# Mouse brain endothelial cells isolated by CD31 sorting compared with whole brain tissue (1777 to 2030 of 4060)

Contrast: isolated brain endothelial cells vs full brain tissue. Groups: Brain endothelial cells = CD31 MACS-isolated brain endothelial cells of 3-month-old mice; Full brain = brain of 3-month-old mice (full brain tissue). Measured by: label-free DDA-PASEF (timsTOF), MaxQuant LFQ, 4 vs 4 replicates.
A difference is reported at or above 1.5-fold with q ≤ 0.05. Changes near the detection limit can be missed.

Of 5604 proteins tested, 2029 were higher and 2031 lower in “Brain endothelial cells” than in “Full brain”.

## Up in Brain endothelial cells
symbol	protein_name	fold	consistent_replicates	q
Nup98	Nuclear pore complex protein Nup98-Nup96	4.5-fold	4/4	1e-06
Zmpste24	CAAX prenyl protease 1 homolog	4.5-fold	4/4	1e-07
Ctnnd1	Catenin delta-1	4.5-fold	4/4	6e-08
Rrbp1	Ribosome-binding protein 1	4.4-fold	4/4	2e-08
Bsg	Basigin	4.4-fold	4/4	2e-07
Tmem214	Transmembrane protein 214	4.4-fold	4/4	2e-05
Ifit3	Interferon-induced protein with tetratricopeptide repeats 3	4.4-fold	4/4	0.001
Rfc4	Replication factor C subunit 4	4.4-fold	2/2	0.02
Nup43	Nucleoporin Nup43	4.4-fold	4/4	1e-05
Ints10	Integrator complex subunit 10	4.4-fold	3/3	0.01
Igf2r	Cation-independent mannose-6-phosphate receptor	4.4-fold	4/4	1e-05
Acadvl	Very long-chain specific acyl-CoA dehydrogenase, mitochondrial	4.4-fold	4/4	6e-08
Gsta4	Glutathione S-transferase A4	4.4-fold	4/4	4e-06
Gpr107	Protein GPR107	4.4-fold	3/3	0.0002
Srsf3	Serine/arginine-rich splicing factor 3	4.4-fold	4/4	1e-07
Dhrs7	Dehydrogenase/reductase SDR family member 7	4.4-fold	4/4	1e-06
Zmynd8	Zinc finger, MYND-type containing 8	4.4-fold	4/4	2e-06
Acads	Short-chain specific acyl-CoA dehydrogenase, mitochondrial	4.4-fold	4/4	9e-09
Fndc3a	Fibronectin type-III domain-containing protein 3A	4.4-fold	4/4	3e-06
Prpf8	Pre-mRNA-processing-splicing factor 8	4.3-fold	4/4	3e-07
Cpsf1	Cleavage and polyadenylation specificity factor subunit 1	4.3-fold	4/4	7e-07
Usp39	Ubiquitin carboxyl-terminal hydrolase 39	4.3-fold	4/4	2e-07
Hsd17b11	Estradiol 17-beta-dehydrogenase 11	4.3-fold	4/4	2e-08
Rplp1	Large ribosomal subunit protein P1	4.3-fold	4/4	1e-05
Tmed10	Transmembrane emp24 domain-containing protein 10	4.3-fold	4/4	3e-08
Nelfb	Negative elongation factor B	4.3-fold	4/4	1e-05
Aldh2	Aldehyde dehydrogenase, mitochondrial	4.3-fold	4/4	1e-06
Mybbp1a	Myb-binding protein 1A	4.3-fold	4/4	1e-07
Itgb2	Integrin beta-2	4.3-fold	4/4	1e-05
Map2k3	Dual specificity mitogen-activated protein kinase kinase 3	4.3-fold	4/4	0.0002
Actn4	Alpha-actinin-4	4.3-fold	4/4	4e-07
Ano10	Anoctamin-10	4.3-fold	4/4	2e-07
Stk3	Serine/threonine-protein kinase 3	4.3-fold	4/4	7e-05
M6pr	Cation-dependent mannose-6-phosphate receptor	4.2-fold	4/4	2e-07
Surf4	Surfeit locus protein 4	4.2-fold	4/4	1e-06
Trim65	E3 ubiquitin-protein ligase TRIM65	4.2-fold	4/4	9e-05
Cep131	Centrosomal protein of 131 kDa	4.2-fold	4/4	7e-05
Sf3a1	Splicing factor 3A subunit 1	4.2-fold	4/4	3e-07
Aaas	Aladin	4.2-fold	4/4	6e-06
Bacc1	BPTF-associated chromatin complex component 1	4.2-fold	4/4	0.002
Bpnt2	Golgi-resident adenosine 3',5'-bisphosphate 3'-phosphatase	4.2-fold	4/4	4e-06
Cpsf2	Cleavage and polyadenylation specificity factor subunit 2	4.2-fold	4/4	1e-07
Limch1	LIM and calponin homology domains-containing protein 1	4.2-fold	4/4	2e-07
Nfib	Nuclear factor 1 B-type	4.2-fold	4/4	0.0003
Sf3b1	Splicing factor 3B subunit 1	4.2-fold	4/4	1e-07
Mfap1b/Mfap1a	Microfibrillar-associated protein 1B	4.2-fold	4/4	0.002
Gtf3c5	General transcription factor 3C polypeptide 5	4.2-fold	4/4	0.003
Pard3	Partitioning defective 3 homolog	4.1-fold	4/4	0.0003
Rps6ka4	Ribosomal protein S6 kinase alpha-4	4.1-fold	4/4	0.0007
Terf2ip	Telomeric repeat-binding factor 2-interacting protein 1	4.1-fold	4/4	1e-05
Dnm2	Dynamin-2	4.1-fold	4/4	2e-08
Magoh/Magohb	Protein mago nashi homolog	4.1-fold	4/4	4e-07
Synpo2	Synaptopodin-2	4.1-fold	4/4	3e-05
Nup37	Nucleoporin Nup37	4.1-fold	4/4	5e-07
Stt3a	Dolichyl-diphosphooligosaccharide--protein glycosyltransferase subunit STT3A	4.1-fold	4/4	1e-05
Cstf1	Cleavage stimulation factor subunit 1	4.1-fold	4/4	7e-06
Cemip2	Cell surface hyaluronidase	4.1-fold	4/4	0.003
Nt5dc2	5'-nucleotidase domain containing 2	4.1-fold	4/4	0.007
Wdr5	WD repeat-containing protein 5	4.1-fold	4/4	0.002
Erlin2	Erlin-2	4.1-fold	4/4	2e-07
C2cd2	C2 domain-containing protein 2	4.1-fold	4/4	4e-05
Gosr2	Golgi SNAP receptor complex member 2	4.1-fold	4/4	5e-07
Mprip	Myosin phosphatase Rho-interacting protein	4.1-fold	4/4	1e-06
Snu13	NHP2-like protein 1	4.1-fold	4/4	2e-06
Arfip1	Arfaptin-1	4.1-fold	4/4	8e-08
Edf1	Endothelial differentiation-related factor 1	4-fold	4/4	1e-05
Snrnp40	U5 small nuclear ribonucleoprotein 40 kDa protein	4-fold	4/4	6e-06
Rbm8a	RNA-binding protein 8A	4-fold	4/4	2e-07
Spcs2	Signal peptidase complex subunit 2	4-fold	4/4	1e-07
Exosc10	Exosome complex component 10	4-fold	4/4	2e-05
Ints9	Integrator complex subunit 9	4-fold	4/4	0.0001
Ddx23	Probable ATP-dependent RNA helicase DDX23	4-fold	4/4	5e-07
Nop2	28S rRNA (cytosine-C(5))-methyltransferase	4-fold	4/4	0.002
Nup93	Nuclear pore complex protein Nup93	4-fold	4/4	2e-07
Smpd2	Sphingomyelin phosphodiesterase 2	4-fold	4/4	2e-07
Nkiras2	NF-kappa-B inhibitor-interacting Ras-like protein 2	4-fold	4/4	7e-06
Tmem87a	Transmembrane protein 87A	4-fold	4/4	1e-05
Tex10	Testis-expressed protein 10	4-fold	4/4	0.0003
Ugdh	UDP-glucose 6-dehydrogenase	4-fold	4/4	0.005
Cybc1	Cytochrome b-245 chaperone 1	4-fold	4/4	0.002
Ctr9	RNA polymerase-associated protein CTR9 homolog	4-fold	4/4	7e-06
Clcc1	Chloride channel CLIC-like protein 1	4-fold	4/4	4e-07
Sf3a3	Splicing factor 3A subunit 3	4-fold	4/4	4e-07
Snrnp200	U5 small nuclear ribonucleoprotein 200 kDa helicase	4-fold	4/4	2e-07
Dhx9	ATP-dependent RNA helicase A	4-fold	4/4	4e-07
Prpf4	U4/U6 small nuclear ribonucleoprotein Prp4	4-fold	4/4	1e-06
Acadm	Medium-chain specific acyl-CoA dehydrogenase, mitochondrial	4-fold	4/4	4e-08
Eftud2	116 kDa U5 small nuclear ribonucleoprotein component	4-fold	4/4	7e-08
Ak3	GTP:AMP phosphotransferase AK3, mitochondrial	4-fold	4/4	3e-08
Polr2a	DNA-directed RNA polymerase II subunit RPB1	4-fold	4/4	9e-06
Tmt1a	Methyltransferase like 7A1	4-fold	4/4	2e-07
Tra2b	Transformer-2 protein homolog beta	3.9-fold	4/4	5e-06
Prdx4	Peroxiredoxin-4	3.9-fold	4/4	5e-07
Nacc1	Nucleus accumbens-associated protein 1	3.9-fold	4/4	0.007
Renbp	N-acylglucosamine 2-epimerase	3.9-fold	4/4	0.0003
Eif2d	Eukaryotic translation initiation factor 2D	3.9-fold	4/4	4e-05
Ergic2	Endoplasmic reticulum-Golgi intermediate compartment protein 2	3.9-fold	4/4	4e-05
Nup54	Nuclear pore complex protein Nup54	3.9-fold	4/4	1e-07
Lamp2	Lysosome-associated membrane glycoprotein 2	3.9-fold	4/4	2e-06
Stab1	Stabilin-1	3.9-fold	4/4	0.004
Stra6	Receptor for retinol uptake STRA6	3.9-fold	4/4	0.005
Prpf3	U4/U6 small nuclear ribonucleoprotein Prp3	3.8-fold	4/4	4e-05
Nxf1	Nuclear RNA export factor 1	3.8-fold	4/4	3e-06
Slc30a1	Proton-coupled zinc antiporter SLC30A1	3.8-fold	4/4	6e-08
Pnn	Pinin	3.8-fold	4/4	1e-06
Atp6v0a2	V-type proton ATPase 116 kDa subunit a 2	3.8-fold	4/4	0.0003
Tspan14	Tetraspanin-14	3.8-fold	4/4	2e-07
Prp4k	Serine/threonine-protein kinase PRP4 homolog	3.8-fold	4/4	3e-07
Btd	Biotinidase	3.8-fold	4/4	0.0005
Ranbp2	E3 SUMO-protein ligase RanBP2	3.8-fold	4/4	3e-07
Mrpl55	Large ribosomal subunit protein mL55	3.8-fold	4/4	0.0006
Bbox1	Gamma-butyrobetaine dioxygenase	3.8-fold	3/3	0.003
Mycbp	c-Myc-binding protein	3.8-fold	4/4	5e-06
Ppt2	Lysosomal thioesterase PPT2	3.8-fold	4/4	0.0002
B3gat3	Galactosylgalactosylxylosylprotein 3-beta-glucuronosyltransferase 3	3.8-fold	4/4	0.004
Lipa	Lysosomal acid lipase/cholesteryl ester hydrolase	3.8-fold	4/4	0.001
Dynlt1	Dynein light chain Tctex-type 1	3.8-fold	4/4	2e-07
Sf3b3	Splicing factor 3B subunit 3	3.7-fold	4/4	2e-07
Rock1	Rho-associated protein kinase 1	3.7-fold	4/4	7e-06
Ppp4r2	Serine/threonine-protein phosphatase 4 regulatory subunit 2	3.7-fold	4/4	0.02
Cmpk2	UMP-CMP kinase 2, mitochondrial	3.7-fold	4/4	7e-08
Cstf3	Cleavage stimulation factor subunit 3	3.7-fold	4/4	5e-06
Ints1	Integrator complex subunit 1	3.7-fold	4/4	0.0002
Hnrnpr	Heterogeneous nuclear ribonucleoprotein Q	3.7-fold	4/4	3e-07
Larp7	La-related protein 7	3.7-fold	4/4	5e-05
Serpinb6	Serpin B6	3.7-fold	4/4	2e-07
Cbx5	Chromobox protein homolog 5	3.7-fold	4/4	1e-06

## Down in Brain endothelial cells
gene_name	name	fold	consistent_replicates	q
Ark2n	Protein ARK2N	5.2-fold	4/4	0.0003
Mtfp1	Mitochondrial fission process protein 1	5.2-fold	4/4	1e-05
Lancl1	Glutathione S-transferase LANCL1	5.2-fold	4/4	6e-08
Gsk3a	Glycogen synthase kinase-3 alpha	5.1-fold	4/4	4e-08
Ptprj	Receptor-type tyrosine-protein phosphatase eta	5.1-fold	4/4	7e-05
Klhl22	Kelch-like protein 22	5.1-fold	4/4	0.002
Ppa1	Inorganic pyrophosphatase	5.1-fold	4/4	9e-09
Ank1	Ankyrin-1	5.1-fold	4/4	4e-05
Ttyh3	Protein tweety homolog 3	5-fold	3/3	0.0001
Uros	Uroporphyrinogen-III synthase	5-fold	4/4	6e-06
Gsk3b	Glycogen synthase kinase-3 beta	5-fold	4/4	3e-07
Pip5k1a	Phosphatidylinositol 4-phosphate 5-kinase type-1 alpha	5-fold	3/3	0.0009
Dnm1l	Dynamin-1-like protein	5-fold	4/4	1e-08
Slc4a4	Electrogenic sodium bicarbonate cotransporter 1	5-fold	4/4	4e-06
Ppm1h	Protein phosphatase 1H	4.9-fold	4/4	8e-07
Fkbp1a	Peptidyl-prolyl cis-trans isomerase FKBP1A	4.9-fold	4/4	2e-07
Spon1	Spondin-1	4.9-fold	2/2	4e-05
Enoph1	Enolase-phosphatase E1	4.9-fold	4/4	3e-07
Gprasp2	G-protein coupled receptor-associated sorting protein 2	4.9-fold	3/3	1e-05
Cmbl	Carboxymethylenebutenolidase homolog	4.9-fold	4/4	0.0001
Atp6v1h	V-type proton ATPase subunit H	4.8-fold	4/4	4e-08
Grk2	Beta-adrenergic receptor kinase 1	4.8-fold	4/4	2e-07
Tkfc	Triokinase/FMN cyclase	4.8-fold	4/4	4e-06
Abi2	Abl interactor 2	4.8-fold	4/4	1e-06
Zyg11b	Protein zyg-11 homolog B	4.8-fold	4/4	9e-06
Sorcs2	VPS10 domain-containing receptor SorCS2	4.8-fold	4/4	5e-05
Gdi1	Rab GDP dissociation inhibitor alpha	4.8-fold	4/4	1e-08
Rb1cc1	RB1-inducible coiled-coil protein 1	4.8-fold	4/4	0.0002
Evl	Ena/VASP-like protein	4.8-fold	4/4	0.0001
Aldh1l1	Cytosolic 10-formyltetrahydrofolate dehydrogenase	4.8-fold	4/4	6e-08
Chmp7	Charged multivesicular body protein 7	4.8-fold	4/4	2e-06
Me1	NADP-dependent malic enzyme	4.8-fold	4/4	2e-05
Lgalsl	Galectin-related protein	4.8-fold	4/4	9e-08
Wwox	WW domain-containing oxidoreductase	4.8-fold	4/4	1e-05
Nptn	Neuroplastin	4.8-fold	4/4	9e-06
Gramd1b	Protein Aster-B	4.7-fold	4/4	2e-05
Camk2g	Calcium/calmodulin-dependent protein kinase type II subunit gamma	4.7-fold	4/4	6e-08
Psat1	Phosphoserine aminotransferase	4.7-fold	4/4	1e-06
Rnf214	RING finger protein 214	4.7-fold	4/4	1e-06
Vcpip1	Deubiquitinating protein VCPIP1	4.6-fold	4/4	4e-06
Cep170	Centrosomal protein of 170 kDa	4.6-fold	4/4	7e-07
Sbf1	Myotubularin-related protein 5	4.6-fold	4/4	1e-08
Arhgef11	Rho guanine nucleotide exchange factor 11	4.6-fold	4/4	0.0001
Slc4a3	Anion exchange protein 3	4.6-fold	3/3	0.002
Ensa	Alpha-endosulfine	4.6-fold	4/4	7e-07
Srpk2	SRSF protein kinase 2	4.6-fold	4/4	3e-06
Oga	Protein O-GlcNAcase	4.6-fold	4/4	1e-07
Rptor	Regulatory-associated protein of mTOR	4.6-fold	4/4	1e-07
Fam234b	Protein FAM234B	4.6-fold	4/4	0.0009
Reep2	Receptor expression-enhancing protein 2	4.5-fold	2/2	2e-05
Wdr77	Methylosome protein WDR77	4.5-fold	4/4	5e-07
Wipi2	WD repeat domain phosphoinositide-interacting protein 2	4.5-fold	4/4	7e-05
Shroom2	Protein Shroom2	4.5-fold	4/4	0.0009
Pitpnm2	Membrane-associated phosphatidylinositol transfer protein 2	4.5-fold	4/4	9e-07
Ppp2r5e	Serine/threonine-protein phosphatase 2A 56 kDa regulatory subunit epsilon isoform	4.5-fold	4/4	4e-08
Actr1b	Beta-centractin	4.4-fold	4/4	8e-06
Ppp1r9b	Neurabin-2	4.4-fold	4/4	9e-07
Fabp3	Fatty acid-binding protein, heart	4.4-fold	4/4	3e-05
Ap3s2	AP-3 complex subunit sigma-2	4.4-fold	2/2	0.004
Nrbp2	Nuclear receptor-binding protein 2	4.4-fold	4/4	0.0004
Atp6v0d1	V-type proton ATPase subunit d 1	4.4-fold	4/4	2e-07
Scoc	Short coiled-coil protein	4.4-fold	2/2	0.0004
Dmwd	Dystrophia myotonica WD repeat-containing protein	4.4-fold	4/4	4e-07
Gnl1	Guanine nucleotide-binding protein-like 1	4.4-fold	4/4	2e-07
Hmgcs1	Hydroxymethylglutaryl-CoA synthase, cytoplasmic	4.4-fold	4/4	2e-06
Pfkp	ATP-dependent 6-phosphofructokinase, platelet type	4.4-fold	4/4	6e-07
Slc6a9	Sodium- and chloride-dependent glycine transporter 1	4.4-fold	4/4	3e-06
Mlf2	Myeloid leukemia factor 2	4.4-fold	4/4	5e-06
Iqsec1	IQ motif and SEC7 domain-containing protein 1	4.3-fold	4/4	7e-08
Srm	Spermidine synthase	4.3-fold	4/4	1e-07
Faah	Fatty-acid amide hydrolase 1	4.3-fold	4/4	2e-06
Flot1	Flotillin-1	4.3-fold	4/4	4e-05
Otub1	Ubiquitin thioesterase OTUB1	4.3-fold	4/4	3e-07
Slc1a3	Excitatory amino acid transporter 1	4.3-fold	4/4	1e-05
Atxn10	Ataxin-10	4.3-fold	4/4	2e-08
Hspa4l	Heat shock 70 kDa protein 4L	4.3-fold	4/4	8e-08
Ptbp2	Polypyrimidine tract-binding protein 2	4.2-fold	4/4	0.0004
Icmt	Protein-S-isoprenylcysteine O-methyltransferase	4.2-fold	2/2	0.002
Ube2q1	Ubiquitin-conjugating enzyme E2 Q1	4.2-fold	4/4	1e-05
Cyrib	CYFIP-related Rac1 interactor B	4.2-fold	4/4	2e-05
Fbxo21	F-box only protein 21	4.2-fold	3/3	7e-05
Ubqln2	Ubiquilin-2	4.2-fold	4/4	2e-05
Mif	Macrophage migration inhibitory factor	4.2-fold	4/4	3e-08
Epn1	Epsin-1	4.1-fold	4/4	3e-08
Dip2a	Disco-interacting protein 2 homolog A	4.1-fold	4/4	2e-06
Bcas3	BCAS3 microtubule associated cell migration factor	4.1-fold	4/4	3e-07
Ckb	Creatine kinase B-type	4.1-fold	4/4	3e-07
Elavl3	ELAV-like protein 3	4.1-fold	3/3	0.04
Coro2a	Coronin-2A	4.1-fold	4/4	1e-05
Flad1	FAD synthase	4.1-fold	4/4	3e-07
Rcan1	Calcipressin-1	4.1-fold	3/3	0.02
Clta	Clathrin light chain A	4.1-fold	4/4	0.0002
Ip6k1	Inositol hexakisphosphate kinase 1	4.1-fold	4/4	0.0001
Rap2a	Ras-related protein Rap-2a	4.1-fold	4/4	2e-06
Mt3	Metallothionein-3	4.1-fold	4/4	0.002
Dgkd	Diacylglycerol kinase delta	4.1-fold	2/2	0.0005
Kifap3	Kinesin-associated protein 3	4.1-fold	4/4	3e-06
Igsf21	Immunoglobulin superfamily member 21	4.1-fold	2/2	0.003
Src	Proto-oncogene tyrosine-protein kinase Src	4.1-fold	4/4	3e-07
Sh2b1	SH2B adapter protein 1	4.1-fold	4/4	9e-06
Gfap	Glial fibrillary acidic protein	4.1-fold	4/4	3e-05
Coq10b	Coenzyme Q-binding protein COQ10 homolog B, mitochondrial	4-fold	2/2	0.002
Myo5a	Unconventional myosin-Va	4-fold	4/4	8e-05
Zfyve1	Zinc finger FYVE domain-containing protein 1	4-fold	4/4	3e-06
Scg3	Secretogranin-3	4-fold	3/3	0.0007
Slc6a11	Sodium- and chloride-dependent GABA transporter 3	4-fold	4/4	0.0003
Armcx3	Armadillo repeat-containing X-linked protein 3	4-fold	3/3	0.0002
Dis3l2	DIS3-like exonuclease 2	4-fold	4/4	1e-05
Ube2h	Ubiquitin-conjugating enzyme E2 H	4-fold	4/4	0.02
Crbn	Protein cereblon	4-fold	4/4	1e-05
Ctbp1	C-terminal-binding protein 1	4-fold	4/4	4e-07
Pacs1	Phosphofurin acidic cluster sorting protein 1	4-fold	4/4	2e-07
Cdk5	Cyclin-dependent kinase 5	4-fold	4/4	1e-07
Dgkz	Diacylglycerol kinase zeta	4-fold	4/4	2e-07
Bag4	BAG family molecular chaperone regulator 4	4-fold	3/3	1e-05
Phgdh	D-3-phosphoglycerate dehydrogenase	4-fold	4/4	7e-07
Rap2b	Ras-related protein Rap-2b	4-fold	4/4	9e-08
Tnc	Tenascin	3.9-fold	3/3	7e-05
Nacad	NAC-alpha domain-containing protein 1	3.9-fold	2/2	0.0002
Tnpo2	Transportin-2	3.9-fold	4/4	4e-07
Sestd1	SEC14 domain and spectrin repeat-containing protein 1	3.9-fold	4/4	5e-06
Rab6a	Ras-related protein Rab-6A	3.9-fold	4/4	3e-05
Tdrkh	Tudor and KH domain-containing protein	3.9-fold	4/4	4e-05
Acat2	Acetyl-CoA acetyltransferase, cytosolic	3.9-fold	4/4	7e-07
Ntmt1	N-terminal Xaa-Pro-Lys N-methyltransferase 1	3.9-fold	4/4	0.003
Tle5	TLE family member 5	3.9-fold	4/4	9e-05
Oscp1	Protein OSCP1	3.9-fold	4/4	0.0002